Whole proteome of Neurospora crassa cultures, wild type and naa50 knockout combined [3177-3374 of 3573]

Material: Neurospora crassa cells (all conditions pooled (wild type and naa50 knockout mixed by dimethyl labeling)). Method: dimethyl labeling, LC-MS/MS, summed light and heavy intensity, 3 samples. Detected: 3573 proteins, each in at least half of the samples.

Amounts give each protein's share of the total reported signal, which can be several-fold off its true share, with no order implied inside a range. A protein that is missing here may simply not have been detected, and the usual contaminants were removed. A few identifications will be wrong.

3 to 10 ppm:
Gene	Name
acw-4	Anchored cell wall protein 4
apg-8	Autophagy-related protein 11
aps-2	AP-2 complex subunit sigma
cfd1	Cytosolic Fe-S cluster assembly factor cfd1
coq-4	Ubiquinone biosynthesis protein coq-4, mitochondrial
cys-14	Sulfate permease 2
dbp-10	ATP-dependent RNA helicase dbp-10
EFM4	Protein-lysine N-methyltransferase EFM4
gh2-3	Beta-galactosidase
gsl-3	3-ketodihydrosphingosine reductase gsl-3
ham-8	Hyphal anastamosis-8 protein
hda-2	Histone deacetylase
MED4	Mediator of RNA polymerase II transcription subunit 4
mss4	Phosphatidylinositol-4-phosphate 5-kinase its3
nar-1	Cytosolic Fe-S cluster assembly factor nar-1
NCU00447	Serine palmitoyltransferase 2
NCU00784	DUF6314 domain-containing protein
NCU00796	Hydantoinase
NCU00828	Peroxisomal membrane protein
NCU00958	Protein phosphatase
NCU01019	R3H domain-containing protein
NCU01397	OTU domain-containing protein
NCU01845	Phosphoglycerate mutase family domain-containing protein
NCU01920	Uncharacterized protein
NCU02095	Helix-turn-helix domain-containing protein
NCU02268	Conserved oligomeric Golgi complex subunit 3
NCU02310	AAA_16 domain-containing protein
NCU02425	PH domain-containing protein, variant
NCU02434	Protein SQS1
NCU02617	Kelch repeat-containing protein
NCU02728	Pre-mRNA splicing factor ATP-dependent RNA helicase prp16
NCU02780	U2 small nuclear ribonucleoprotein B
NCU03312	CorA family metal ion transporter
NCU03334	Uncharacterized protein
NCU03341	Exocyst complex component Sec6
NCU03355	Calpain-5
NCU03639	Lipase, variant
NCU03732	SIS1
NCU03774	DUF1754-domain-containing protein
NCU04010	Malonyl CoA-acyl carrier protein transacylase
NCU04101	WD domain-containing protein
NCU04105	Rap-GAP domain-containing protein
NCU04117	ATP-dependent permease MDL2
NCU04125	TGF beta receptor associated protein 1
NCU04355	Phosphatidylinositol 4-kinase type II subunit alpha
NCU04485	Pre-rRNA processing protein Esf1
NCU04936	UDP-glucose 6-dehydrogenase
NCU04942	Methionine permease
NCU05718	Uncharacterized protein
NCU05721	Arrestin domain-containing protein
NCU05796	Trafficking protein particle complex subunit 3, variant
NCU06009	Oxidoreductase
NCU06254	tRNA splicing 2 phosphotransferase 1, variant
NCU06310	Exopolyphosphatase
NCU06481	DNA ligase
NCU06960	Enoyl-CoA hydratase/carnithine racemase
NCU06969	Phosphoinositide 3-phosphate phosphatase
NCU07283	Uncharacterized protein
NCU07301	Guanine nucleotide exchange factor Vps9
NCU07782	Thioesterase/thiol ester dehydrase-isomerase
NCU08331	Hamartin
NCU08364	Choline sulfatase
NCU09157	ER transporter 6TM N-terminal domain-containing protein
NCU09357	Stage V sporulation protein K
NCU09482	Bromo domain-containing protein
NCU09656	Carboxymethylenebutenolidase
NCU09827	SET domain-containing protein
NCU10529	DUF8004 domain-containing protein
NCU16423	DNA repair exonuclease rad1
NCU16646	Serine/threonine-protein kinase ppk6
pbd-1	RSC complex subunit
ptr-1	Palmitoyltransferase akr1
set-2	Histone-lysine N-methyltransferase, H3 lysine-36 specific
upl-1	E3 ubiquitin-protein ligase bre1

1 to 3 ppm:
Symbol	Protein name
acw-12	Anchored cell wall protein 12
ada-3	ADA-3
B11H24.095	Putative cytochrome b5 B11H24.095
B2O8.190	Probable small nuclear ribonucleoprotein F
bud4	GTP binding protein, variant
casB	Metacaspase-1B
cdc15	Cell division control protein 15
fr	Manganese ion homeostasis protein
gh76-7	Mannan endo-1,6-alpha-mannosidase
hH4v	Histone H4
krev-1	Ras-related protein RSR1
NCU00214	DUF788-domain-containing protein
NCU00215	N-acetylglucosamine-induced protein 1
NCU00249	Peptidase A1 domain-containing protein
NCU00415	Nonsense-mediated mRNA decay factor
NCU00450	Sucrose transporter
NCU00722	Amidohydrolase
NCU01188	Ubiquitin conjugating enzyme
NCU01243	C6 finger domain-containing protein
NCU01273	Beta-taxilin, variant
NCU01276	N-acetyltransferase 5
NCU01393	Class III chitinase
NCU01478	Fungal specific transcription factor domain-containing protein
NCU01499	Actin-like ATPase domain-containing protein
NCU01500	Nicotinamide riboside kinase 1, variant
NCU01541	EKC/KEOPS complex subunit GON7
NCU01735	Uncharacterized protein
NCU01779	HIRA-interacting protein 5
NCU01839	Carboxylesterase
NCU01905	Sorbitol dehydrogenase
NCU01910	Uncharacterized protein
NCU01989	Outer spore wall protein RRT8
NCU02078	Bromo domain-containing protein
NCU02232	DNA primase
NCU02328	O-methyltransferase
NCU02402	SMC_N domain-containing protein
NCU02415	Zinc metalloproteinase
NCU02495	CwfJ domain-containing protein
NCU02577	Uncharacterized protein
NCU02674	Pentatricopeptide repeat protein
NCU02690	Mitochondrial integral membrane protein
NCU02697	Uncharacterized protein
NCU02977	DUF887 domain-containing protein
NCU03024	GARP complex subunit Vps53
NCU03113	SH3 domain-containing protein
NCU03291	Double-strand-break repair protein rad21
NCU03336	MINDY_DUB domain-containing protein
NCU03381	Phosphatidate cytidylyltransferase
NCU03578	Transport protein USO1
NCU03692	Methyltransferase
NCU03756	Aromatic amino acid aminotransferase 1
NCU03948	Amidohydrolase 3
NCU04075	Zf-C3HC-domain-containing protein
NCU04325	Mediator of RNA polymerase II transcription subunit 1
NCU04474	Sulfite oxidase
NCU04503	Ribosome biogenesis protein Ssf2
NCU04549	Cytochrome c oxidase assembly protein COX20, mitochondrial
NCU04613	HAD superfamily hydrolase
NCU04633	RING finger protein
NCU05067	Golgi transport complex component Cog5
NCU05132	Glycos_transf_1 domain-containing protein
NCU05634	Endosomal peripheral membrane protein
NCU05653	Carbonic anhydrase
NCU05692	OHCU_decarbox domain-containing protein
NCU05906	BTB domain-containing protein
NCU06153	Monooxygenase
NCU06176	Trafficking protein particle complex subunit
NCU06181	LRR-containing protein second PH domain-containing protein
NCU06340	TPR repeat protein
NCU06354	Small nuclear ribonucleoprotein E
NCU06462	Uncharacterized protein
NCU06833	UvrD_C_2 domain-containing protein
NCU06866	Asparaginyl-tRNA synthetase
NCU06934	AB hydrolase-1 domain-containing protein
NCU07053	Aldehyde dehydrogenase
NCU07246	Swi4
NCU07297	PHD-type domain-containing protein
NCU07398	Uncharacterized protein
NCU07423	Uncharacterized protein
NCU07481	Morphogenesis protein
NCU07507	Complex 1 LYR protein domain-containing protein
NCU07576	Tafazzin family protein
NCU07684	Pentatricopeptide repeat-containing protein-mitochondrial domain-containing protein
NCU07806	Uncharacterized protein
NCU07828	Fe-S_biosyn domain-containing protein
NCU07883	RRM domain-containing protein
NCU07939	Syntaxin
NCU08031	Paxneb protein superfamily
NCU08146	Dol-P-Man:Man(5)GlcNAc(2)-PP-Dol alpha-1,3-mannosyltransferase
NCU08664	Tetratricopeptide repeat protein 1
NCU08786	Uncharacterized protein
NCU08869	FHF complex subunit HOOK-interacting protein C-terminal domain-containing protein
NCU08878	TEM1
NCU08945	RNA exonuclease 3
NCU08994	MOZ protein represents a chromatin-associated acetyltransferase
NCU08999	BHLH domain-containing protein
NCU09070	Wbp11/ELF5/Saf1 N-terminal domain-containing protein
NCU09227	Kelch repeat-containing protein
NCU09250	COX assembly mitochondrial protein
NCU09547	U4/U6.U5 tri-snRNP-associated protein 2
NCU09599	Early meiotic induction protein 1
NCU09647	Glyco_hydro_cc domain-containing protein
NCU10044	AP_endonuc_2 domain-containing protein
NCU11053	26S proteasome non-ATPase regulatory subunit 9
NCU11174	MIP-2A
NCU11212	Glucosamine 6-phosphate N-acetyltransferase
NCU11246	Golgi transport complex subunit Cog4
NCU12112	Cell division protein ftsj, variant
nic-5	Nicotinamide-nucleotide adenylyltransferase
och-1	Initiation-specific alpha-1,6-mannosyltransferase
pex8	Peroxin 8
pkac-2	Serine/threonine-protein kinase PRKX
ro-3	Dynactin, 150 kDa isoform
ro-7	Ropy-7 protein
rrp-36	rRNA biogenesis protein rrp-36
set-6	SET-6
spb1	AdoMet-dependent rRNA methyltransferase spb1
stk-27	Ubiquinone biosynthesis protein
syn-1	Syntaxin family protein, variant 3
tob37	Topogenesis of outer membrane beta barrel protein 37
tpc-1	Mitochondrial thiamine pyrophosphate carrier 1
tsp-1	Probable tRNA-splicing endonuclease subunit tsp-1
vad-3	Zinc finger transcription factor 1
wc-1	White collar 1 protein